# Protein abundance in Paracoccus denitrificans cultures grown on succinate or glycolate (rows 1–234 of 1876)

Paracoccus denitrificans is a metabolically versatile alphaproteobacterium. Here it was grown to mid-exponential phase in minimal medium with either succinate or glycolate as its only carbon source, and whole-cell protein extracts were digested and analysed by shotgun mass spectrometry. Glycolate is first oxidised to glyoxylate, which this bacterium can assimilate through the β-hydroxyaspartate cycle, a short route that converts glyoxylate directly into oxaloacetate.

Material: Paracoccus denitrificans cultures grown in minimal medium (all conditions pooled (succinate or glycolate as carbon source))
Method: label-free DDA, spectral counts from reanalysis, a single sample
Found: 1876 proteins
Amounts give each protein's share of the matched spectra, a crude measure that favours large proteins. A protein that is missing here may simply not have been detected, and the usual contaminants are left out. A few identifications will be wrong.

1. Pden_2763 – Outer membrane porin [A1B5Q3] | 2.1%
2. groEL1 – Chaperonin GroEL [A1B877] | 1.7%
3. tuf1 – Elongation factor Tu [A1B002] | 0.84%
4. tsf – Elongation factor Ts [A1B8E8] | 0.75%
5. atpD – ATP synthase subunit beta [A1B8P0] | 0.68%
6. fusA – Elongation factor G [A1B023] | 0.58%
7. Pden_3786 – 30S ribosomal protein S1 [A1B8K8] | 0.57%
8. mdh – Malate dehydrogenase [A1AZH9] | 0.51%
9. Pden_1368 – TonB-dependent receptor [A1B1S5] | 0.51%
10. Pden_0093 – Polysaccharide biosynthesis protein CapD [A1AY66] | 0.5%
11. rpoC – DNA-directed RNA polymerase subunit beta' [A1B017] | 0.49%
12. pnp – Polyribonucleotide nucleotidyltransferase [A1B5P9] | 0.47%
13. atpA – ATP synthase subunit alpha [A1B8N8] | 0.46%
14. rpoB – DNA-directed RNA polymerase subunit beta [A1B015] | 0.46%
15. sucC – Succinate--CoA ligase [ADP-forming] subunit beta [A1AZH7] | 0.43%
16. rpsK – Small ribosomal subunit protein uS11 [A1B051] | 0.41%
17. tig – Trigger factor [A1B0F4] | 0.39%
18. Pden_1328 – Extracellular solute-binding protein, family 5 [A1B1N9] | 0.37%
19. rplL – Large ribosomal subunit protein bL12 [A1B014] | 0.35%
20. rplA – Large ribosomal subunit protein uL1 [A1B012] | 0.33%
21. rplI – Large ribosomal subunit protein bL9 [A1B0F6] | 0.33%
22. rplD – Large ribosomal subunit protein uL4 [A1B028] | 0.33%
23. Pden_0959 – Phasin [A1B0M6] | 0.33%
24. rplJ – Large ribosomal subunit protein uL10 [A1B013] | 0.32%
25. ndk – Nucleoside diphosphate kinase [A1B2U9] | 0.32%
26. Pden_0488 – Glutamate synthase [A1AZA6] | 0.3%
27. rpsD – Small ribosomal subunit protein uS4 [A1BA23] | 0.28%
28. rpsC – Small ribosomal subunit protein uS3 [A1B033] | 0.27%
29. groES – Co-chaperonin GroES [A1BAV5] | 0.27%
30. rpsB – Small ribosomal subunit protein uS2 [A1B8E9] | 0.27%
31. dnaK – Chaperone protein DnaK [A1B4E9] | 0.27%
32. rplS – Large ribosomal subunit protein bL19 [A1B8V6] | 0.27%
33. rpsE – Small ribosomal subunit protein uS5 [A1B044] | 0.27%
34. Pden_0814 – D-3-phosphoglycerate dehydrogenase [A1B082] | 0.27%
35. rplF – Large ribosomal subunit protein uL6 [A1B042] | 0.26%
36. rplQ – Large ribosomal subunit protein bL17 [A1B053] | 0.26%
37. rpsM – Small ribosomal subunit protein uS13 [A1B050] | 0.25%
38. rplY – Large ribosomal subunit protein bL25 [A1B9E9] | 0.24%
39. rplB – Large ribosomal subunit protein uL2 [A1B030] | 0.24%
40. rpoA – DNA-directed RNA polymerase subunit alpha [A1B052] | 0.24%
41. Pden_0090 – Formyl transferase N-terminal domain-containing protein [A1AY63] | 0.24%
42. atpG – ATP synthase gamma chain [A1B8N9] | 0.24%
43. Pden_0630 – Aromatic amino acid aminotransferase apoenzyme [A1AZP8] | 0.24%
44. Pden_0405 – Histone family protein DNA-binding protein [A1AZ25] | 0.23%
45. Pden_2980 – Periplasmic binding protein [A1B6B9] | 0.23%
46. ilvC – Ketol-acid reductoisomerase (NADP(+)) [A1B2W3] | 0.23%
47. Pden_1920 – fructose-bisphosphate aldolase [A1B3C0] | 0.23%
48. Pden_4567 – Aconitase [A1BAT6] | 0.23%
49. pckA – Phosphoenolpyruvate carboxykinase (ATP) [A1B5Z2] | 0.22%
50. secA – Protein translocase subunit SecA [A1B592] | 0.22%
51. alaS – Alanine--tRNA ligase [A1AZL6] | 0.22%
52. Pden_2026 – Acetyl-CoA acetyltransferase [A1B3M4] | 0.21%
53. rplO – Large ribosomal subunit protein uL15 [A1B047] | 0.21%
54. rplE – Large ribosomal subunit protein uL5 [A1B039] | 0.21%
55. Pden_2961 – Isocitrate dehydrogenase [A1B6A1] | 0.21%
56. sucD – Succinate--CoA ligase [A1AZH6] | 0.21%
57. rplM – Large ribosomal subunit protein uL13 [A1B6A9] | 0.21%
58. rplC – Large ribosomal subunit protein uL3 [A1B027] | 0.2%
59. Pden_1671 – Extracellular solute-binding protein, family 5 [A1B2M4] | 0.2%
60. Pden_0555 – 2-oxoglutarate dehydrogenase E1 component [A1AZH3] | 0.19%
61. infB – Translation initiation factor IF-2 [A1B587] | 0.19%
62. bamA – Outer membrane protein assembly factor BamA [A1B971] | 0.19%
63. glyA – Serine hydroxymethyltransferase [A1B0I7] | 0.19%
64. Pden_4465 – Glyceraldehyde-3-phosphate dehydrogenase [A1BAI5] | 0.19%
65. carB – Carbamoyl phosphate synthase large chain [A1B380] | 0.19%
66. Pden_4144 – Pyruvate carboxylase [A1B9L4] | 0.19%
67. aspS – Aspartate--tRNA(Asp/Asn) ligase [A1B431] | 0.19%
68. Pden_3932 – Amino acid/amide ABC transporter substrate-binding protein, HAAT family [A1B904] | 0.18%
69. Pden_2319 – Methylenetetrahydrofolate reductase [A1B4G6] | 0.18%
70. Pden_2550 – Electron transfer flavoprotein subunit beta [A1B543] | 0.18%
71. rpsJ – Small ribosomal subunit protein uS10 [A1B026] | 0.18%
72. Pden_2224 – Malate dehydrogenase (Oxaloacetate-decarboxylating) (NADP(+))., Phosphate acetyltransferase [A1B472] | 0.18%
73. Pden_1366 – Uncharacterized protein [A1B1S3] | 0.17%
74. leuS – Leucine--tRNA ligase [A1B5Q5] | 0.17%
75. guaB – Inosine-5'-monophosphate dehydrogenase [A1AZL0] | 0.17%
76. Pden_3890 – Acetyltransferase component of pyruvate dehydrogenase complex [A1B8W2] | 0.17%
77. Pden_1355 – Methionine synthase (B12-independent) [A1B1R3] | 0.17%
78. argG – Argininosuccinate synthase [A1AZB7] | 0.17%
79. rplN – Large ribosomal subunit protein uL14 [A1B037] | 0.17%
80. rpmA – Large ribosomal subunit protein bL27 [A1B9H4] | 0.17%
81. pdhA – Pyruvate dehydrogenase E1 component subunit alpha [A1B8W4] | 0.17%
82. leuB – 3-isopropylmalate dehydrogenase [A1AZ60] | 0.17%
83. proS – Proline--tRNA ligase [A1B1L0] | 0.16%
84. Pden_3872 – Glutamate dehydrogenase [A1B8U4] | 0.16%
85. nusA – Transcription termination/antitermination protein NusA [A1B585] | 0.16%
86. Pden_2875 – OmpA/MotB domain protein [A1B615] | 0.16%
87. asd – Aspartate-semialdehyde dehydrogenase [A1B5R5] | 0.16%
88. rpsQ – Small ribosomal subunit protein uS17 [A1B036] | 0.16%
89. valS – Valine--tRNA ligase [A1B4H8] | 0.16%
90. tal – Probable transaldolase [A1B4Z2] | 0.15%
91. rpsF – Small ribosomal subunit protein bS6 [A1B0F8] | 0.15%
92. Pden_2610 – TonB-dependent receptor [A1B5A3] | 0.15%
93. Pden_2241 – NADH-quinone oxidoreductase [A1B489] | 0.15%
94. rpoD – RNA polymerase sigma factor RpoD [A1B9E4] | 0.15%
95. rne – Ribonuclease E [A1B6A5] | 0.15%
96. rpsG – Small ribosomal subunit protein uS7 [A1B022] | 0.15%
97. Pden_1362 – Periplasmic binding protein [A1B1R9] | 0.15%
98. eno – Enolase [A1B9D2] | 0.15%
99. rho – Transcription termination factor Rho [A1AXX5] | 0.15%
100. Pden_4463 – Adenylosuccinate lyase [A1BAI3] | 0.15%
101. argJ – Arginine biosynthesis bifunctional protein ArgJ [A1B590] | 0.15%
102. argD – Acetylornithine aminotransferase [A1B3N9] | 0.15%
103. Pden_3891 – Pyruvate dehydrogenase E1 component subunit beta [A1B8W3] | 0.15%
104. lysS – Lysine--tRNA ligase [A1B1N2] | 0.14%
105. rplK – Large ribosomal subunit protein uL11 [A1B011] | 0.14%
106. Pden_0793 – L-aspartate-binding protein / L-glutamate-binding protein / L-glutamine-binding protein / L-asparagine-binding protein [A1B061] | 0.14%
107. Pden_3556 – N-acetylneuraminate synthase [A1B7Y2] | 0.14%
108. ileS – Isoleucine--tRNA ligase [A1B835] | 0.14%
109. Pden_4715 – TRAP dicarboxylate transporter, DctP subunit [A1BB82] | 0.14%
110. Pden_2189 – Cobaltochelatase subunit CobS [A1B437] | 0.14%
111. gltX1 – Glutamate--tRNA ligase 1 [A1B0F1] | 0.14%
112. Pden_0655 – Nitrite/sulfite reductase, hemoprotein beta-component, ferrodoxin domain protein [A1AZS3] | 0.14%
113. Pden_1275 – Transketolase [A1B1I6] | 0.14%
114. Pden_4048 – NAD(P) transhydrogenase subunit alpha [A1B9C0] | 0.14%
115. Pden_3552 – ATP-dependent carboxylate-amine ligase domain protein, ATP-grasp [A1B7X8] | 0.14%
116. rplV – Large ribosomal subunit protein uL22 [A1B032] | 0.14%
117. atpH – ATP synthase subunit delta [A1B8N7] | 0.14%
118. Pden_1766 – Nucleoside-binding protein [A1B2W9] | 0.14%
119. fumC – Fumarate hydratase class II [A1B3A9] | 0.14%
120. Pden_4377 – Ribonucleoside-diphosphate reductase [A1BA97] | 0.14%
121. pepA – Probable cytosol aminopeptidase [A1B0H0] | 0.14%
122. lon – Lon protease [A1B832] | 0.14%
123. cysC – Multifunctional fusion protein [A1BAB6] | 0.14%
124. thrS – Threonine--tRNA ligase [A1B0M2] | 0.13%
125. Pden_0518 – Superoxide dismutase [A1AZD6] | 0.13%
126. Pden_1559 – Polysaccharide export protein [A1B2B5] | 0.13%
127. Pden_0848 – Malate dehydrogenase (Oxaloacetate-decarboxylating) (NADP(+)), Phosphate acetyltransferase [A1B0B6] | 0.13%
128. pheT – Phenylalanine--tRNA ligase beta subunit [A1B4B0] | 0.13%
129. Pden_4315 – Threonine synthase [A1BA35] | 0.13%
130. Pden_3557 – DegT/DnrJ/EryC1/StrS aminotransferase [A1B7Y3] | 0.13%
131. adk – Adenylate kinase [A1B049] | 0.13%
132. Pden_3934 – Phospho-2-dehydro-3-deoxyheptonate aldolase [A1B906] | 0.13%
133. Pden_4134 – YjbH domain-containing protein [A1B9K4] | 0.13%
134. Pden_4712 – Septum site-determining protein MinD [A1BB79] | 0.13%
135. ftsZ – Cell division protein FtsZ [A1BAK7] | 0.13%
136. Pden_0951 – Vitamin B12-dependent ribonucleotide reductase [A1B0L8] | 0.13%
137. bipA – Large ribosomal subunit assembly factor BipA [A1B997] | 0.12%
138. Pden_2834 – Beta sliding clamp [A1B5X4] | 0.12%
139. topA – DNA topoisomerase 1 [A1AZS7] | 0.12%
140. metG – Methionine--tRNA ligase [A1B3P3] | 0.12%
141. glyS – Glycine--tRNA ligase beta subunit [A1AZF8] | 0.12%
142. gyrB – DNA gyrase subunit B [A1AZ36] | 0.12%
143. rplW – Large ribosomal subunit protein uL23 [A1B029] | 0.12%
144. Pden_3555 – Capsule polysaccharide biosynthesis [A1B7Y1] | 0.12%
145. Pden_1551 – DUF481 domain-containing protein [A1B2A7] | 0.12%
146. thiC – Phosphomethylpyrimidine synthase [A1B684] | 0.12%
147. leuA – 2-isopropylmalate synthase [A1B9A2] | 0.12%
148. purL – Phosphoribosylformylglycinamidine synthase subunit PurL [A1B943] | 0.12%
149. glmS – Glutamine--fructose-6-phosphate aminotransferase [isomerizing] [A1AZN7] | 0.12%
150. argS – Arginine--tRNA ligase [A1B373] | 0.12%
151. Pden_0554 – Dihydrolipoyllysine-residue succinyltransferase component of 2-oxoglutarate dehydrogenase complex [A1AZH2] | 0.12%
152. Pden_0089 – DUF4910 domain-containing protein [A1AY62] | 0.12%
153. ilvD – Dihydroxy-acid dehydratase [A1B673] | 0.12%
154. Pden_1798 – Sulfate ABC transporter, periplasmic sulfate-binding protein [A1B301] | 0.12%
155. Pden_0862 – Aspartokinase [A1B0C9] | 0.12%
156. purM – Phosphoribosylformylglycinamidine cyclo-ligase [A1B8Z8] | 0.12%
157. Pden_4301 – Aconitate hydratase [A1BA21] | 0.12%
158. Pden_0569 – Succinate dehydrogenase flavoprotein subunit [A1AZI7] | 0.12%
159. secB – Protein-export protein SecB [A1B5S4] | 0.12%
160. Pden_0812 – Phosphoserine phosphatase [A1B080] | 0.12%
161. Pden_1876 – Fructose-1,6-bisphosphatase [A1B377] | 0.12%
162. purA – Adenylosuccinate synthetase [A1AZM1] | 0.12%
163. Pden_3861 – Pyridoxal-5'-phosphate-dependent enzyme, beta subunit [A1B8T3] | 0.12%
164. Pden_2531 – Cobalamin biosynthesis protein CobW [A1B524] | 0.12%
165. Pden_2955 – Carboxynorspermidine dehydrogenase [A1B695] | 0.12%
166. rplP – Large ribosomal subunit protein uL16 [A1B034] | 0.12%
167. polA – DNA polymerase I [A1B356] | 0.12%
168. Pden_0813 – phosphoserine transaminase [A1B081] | 0.12%
169. recA – Protein RecA [A1AZL5] | 0.11%
170. Pden_3716 – Citrate synthase [A1B8D9] | 0.11%
171. gyrA – DNA gyrase subunit A [A1B8T7] | 0.11%
172. purC – Phosphoribosylaminoimidazole-succinocarboxamide synthase [A1B601] | 0.11%
173. Pden_4382 – TonB-dependent receptor [A1BAA2] | 0.11%
174. ribB – 3,4-dihydroxy-2-butanone 4-phosphate synthase [A1B2B1] | 0.11%
175. rpsH – Small ribosomal subunit protein uS8 [A1B041] | 0.11%
176. Pden_3964 – Iron-regulated ABC transporter membrane component SufB [A1B936] | 0.11%
177. Pden_0658 – ferredoxin--NADP(+) reductase [A1AZS6] | 0.11%
178. Pden_0611 – Dihydrolipoyl dehydrogenase [A1AZM9] | 0.11%
179. Pden_4447 – Extracellular solute-binding protein, family 1 [A1BAG7] | 0.11%
180. Pden_3967 – SufBD protein [A1B939] | 0.11%
181. Pden_2364 – Alpha-2-macroglobulin domain protein [A1B4L0] | 0.11%
182. argH – Argininosuccinate lyase [A1B3M0] | 0.11%
183. Pden_3653 – Cold-shock DNA-binding protein family [A1B876] | 0.11%
184. gpmI – 2,3-bisphosphoglycerate-independent phosphoglycerate mutase [A1B4Z9] | 0.11%
185. Pden_4474 – Polymer-forming cytoskeletal protein [A1BAJ4] | 0.11%
186. Pden_2598 – Parvulin-like PPIase [A1B591] | 0.11%
187. trpB – Tryptophan synthase beta chain [A1B8L3] | 0.11%
188. Pden_2686 – DUF2125 domain-containing protein [A1B5H9] | 0.11%
189. leuC – 3-isopropylmalate dehydratase large subunit [A1B513] | 0.11%
190. pheS – Phenylalanine--tRNA ligase alpha subunit [A1B4B8] | 0.11%
191. rpsN – Small ribosomal subunit protein uS14 [A1B040] | 0.11%
192. Pden_0551 – Dihydrolipoyl dehydrogenase [A1AZG9] | 0.11%
193. Pden_1916 – Peptidyl-prolyl cis-trans isomerase [A1B3B6] | 0.11%
194. Pden_1381 – Invasion associated locus B family protein [A1B1T8] | 0.11%
195. Pden_2904 – 3-oxoacyl-[acyl-carrier-protein] synthase 2 [A1B644] | 0.11%
196. nuoD – NADH-quinone oxidoreductase subunit D [A1B495] | 0.11%
197. ilvE – Branched-chain-amino-acid aminotransferase [A1B595] | 0.1%
198. Pden_3966 – FeS assembly ATPase SufC [A1B938] | 0.1%
199. pyrG – CTP synthase [A1B8D4] | 0.1%
200. glcB – Malate synthase G [A1B9C3] | 0.1%
201. ffh – Signal recognition particle protein [A1B8V0] | 0.1%
202. aroA – 3-phosphoshikimate 1-carboxyvinyltransferase [A1B474] | 0.1%
203. Pden_2133 – Putative peptidyl-prolyl cis-trans isomerase [A1B3Y1] | 0.1%
204. Pden_4053 – Aminopeptidase N [A1B9C5] | 0.1%
205. Pden_2426 – Pyrrolo-quinoline quinone [A1B4R9] | 0.1%
206. rpsI – Small ribosomal subunit protein uS9 [A1B6B0] | 0.1%
207. Pden_3659 – inorganic diphosphatase [A1B882] | 0.1%
208. cysD – Sulfate adenylyltransferase subunit 2 [A1BAB5] | 0.1%
209. purH – Bifunctional purine biosynthesis protein PurH [A1B5K8] | 0.1%
210. Pden_1996 – Phage tail protein [A1B3J4] | 0.1%
211. Pden_4373 – TonB-dependent siderophore receptor [A1BA93] | 0.1%
212. Pden_2678 – Translocation and assembly module TamB C-terminal domain-containing protein [A1B5H1] | 0.1%
213. gcvP – Glycine dehydrogenase (decarboxylating) [A1B4J2] | 0.1%
214. lepA – Elongation factor 4 [A1BAD7] | 0.1%
215. Pden_2258 – DUF1013 domain-containing protein [A1B4A6] | 0.1%
216. Pden_0892 – YceI family protein [A1B0F9] | 0.1%
217. Pden_2951 – Toxic anion resistance family protein [A1B691] | 0.1%
218. Pden_0857 – Enoyl-[acyl-carrier-protein] reductase [A1B0C5] | 0.1%
219. ahcY – Adenosylhomocysteinase [A1B5H5] | 0.1%
220. Pden_1653 – Lytic murein transglycosylase [A1B2K6] | 0.1%
221. Pden_0716 – Amino acid ABC transporter substrate-binding protein, PAAT family [A1AZY4] | 0.097%
222. Pden_0041 – Glycine oxidase [A1AY14] | 0.097%
223. Pden_0954 – Cold-shock DNA-binding protein family [A1B0M1] | 0.097%
224. Pden_0042 – hydroxymethylpyrimidine kinase [A1AY15] | 0.097%
225. Pden_4458 – Small ribosomal subunit protein bS1 [A1BAH8] | 0.097%
226. ftsH – ATP-dependent zinc metalloprotease FtsH [A1AZV8] | 0.097%
227. Pden_0707 – Inositol-1-monophosphatase [A1AZX5] | 0.097%
228. ettA – Energy-dependent translational throttle protein EttA [A1B3K6] | 0.097%
229. accD – Acetyl-coenzyme A carboxylase carboxyl transferase subunit beta [A1B3I5] | 0.097%
230. Pden_2208 – Thioredoxin reductase [A1B456] | 0.097%
231. guaA – GMP synthase [glutamine-hydrolyzing] [A1B8B9] | 0.097%
232. nuoC – NADH-quinone oxidoreductase subunit C [A1B496] | 0.097%
233. rpmE – Large ribosomal subunit protein bL31 [A1B8V7] | 0.097%
234. clpP – ATP-dependent Clp protease proteolytic subunit [A1AXZ0] | 0.097%

The most abundant proteins are those expected of an actively growing Gram-negative bacterium: a major outer membrane porin, the chaperonin GroEL, elongation factors Tu, Ts and G, ATP synthase subunits and many ribosomal proteins. A phasin, a protein that coats polyhydroxybutyrate storage granules, ranks high, as do central carbon enzymes such as malate dehydrogenase, aconitase and the gluconeogenic phosphoenolpyruvate carboxykinase. The sample pools cultures grown on succinate and on glycolate, so it cannot show differences between the two carbon sources. Values are each protein's share of all spectral counts, not absolute amounts.